Cystatin-SA (CST2), Homo sapiens [P09228]

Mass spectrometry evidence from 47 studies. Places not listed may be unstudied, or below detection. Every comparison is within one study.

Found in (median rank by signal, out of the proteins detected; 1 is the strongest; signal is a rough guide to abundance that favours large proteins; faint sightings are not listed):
semen — #61 of 1800 (1 study)
saliva — #49 of 520 (17 studies, middle half 23 to 71)
seminal plasma — #70 of 780 (1 study)
dental plaque (microbial community with Homo sapiens) — #220 of 2500 (1 study)
sputum — #140 of 960 (5 studies, 30 to 570)
saliva (microbial community with Homo sapiens) — #250 of 1200 (2 studies, 56 to 440)
ocular surface — #300 of 1600 (1 study)
tear fluid — #360 of 2400 (7 studies, 120 to 1700)
buccal epithelial cells — #280 of 440 (1 study)
gingival crevicular fluid — #410 of 880 (1 study)
bronchoalveolar lavage fluid — #620 of 2000 (1 study)
amniotic fluid — #720 of 1700 (2 studies, 700 to 740)
urine — #1200 of 1900 (2 studies, 970 to 1500)
colon organoids — #3700 of 7400 (1 study)
iPSC-derived astrocytes (Homo sapiens with JC polyomavirus) — #5200 of 7600 (1 study)

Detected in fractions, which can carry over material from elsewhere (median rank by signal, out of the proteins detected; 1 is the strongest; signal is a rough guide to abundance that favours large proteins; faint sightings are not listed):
salivary pellicle, 3-min pellicle — #110 of 440 (1 study)
salivary pellicle, pellicle — #110 of 450 (1 study)

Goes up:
differentiated cells vs stem cells, in differentiated epithelial cells of human colon organoids grown in vitro vs stem cells of human colon organoids grown in vitro: 3.1-fold (n=3)
STM METTL3 inhibitor vs DMSO, in secreted proteins in conditioned medium of cultured human cells: 2-fold (n=4)
palbociclib (7 days) vs DMSO, in serum-containing medium, in human MDA-MB-231 breast cancer cells: 2.4-fold (n=2)
palbociclib (7 days) vs DMSO, serum-free medium for the last 24 h, in human MDA-MB-231 breast cancer cells: 2.7-fold (n=3)
palbociclib (7 days) vs DMSO, in serum-free culture medium of human MDA-MB-231 breast cancer cells: 3.6-fold (n=3)
pasteurization (65 C, 30 min) vs non-processed, in stimulated whole saliva pooled from healthy adult volunteers: 4.6-fold (n=3)

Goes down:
salivary duct carcinoma vs non-tumoral tissue, in FFPE salivary gland tissue from patients: 66-fold (n=3)
apalutamide vs vehicle control, in human VCaP prostate cancer cells: 4.8-fold (n=2)